Title: ENPP6, Glycerophosphocholine choline phosphodiesterase ENPP6, Bos taurus

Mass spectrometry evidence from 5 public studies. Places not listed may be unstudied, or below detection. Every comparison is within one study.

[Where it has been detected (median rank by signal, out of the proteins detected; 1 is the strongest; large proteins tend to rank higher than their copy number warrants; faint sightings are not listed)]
anterior pituitary [#570 of 3800 (1 study)]
arcuate nucleus [#1200 of 4300 (1 study)]
kidney [#1400 of 5200 (1 study)]
cerebral cortex [#810 of 1200 (1 study)]

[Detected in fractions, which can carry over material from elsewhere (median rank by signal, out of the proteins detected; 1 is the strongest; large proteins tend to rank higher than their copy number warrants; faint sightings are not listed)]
oviduct, decellularized extracellular matrix [#530 of 2500 (1 study)]

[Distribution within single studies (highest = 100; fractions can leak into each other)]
oviduct decellularized extracellular matrix 100, ovarian cortex decellularized extracellular matrix 32, endometrium decellularized extracellular matrix 31, ovarian medulla decellularized extracellular matrix 23

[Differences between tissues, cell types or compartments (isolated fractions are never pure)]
endometrium vs oviduct, in Bos taurus decellularized extracellular matrix: 3.2-fold lower (n=10)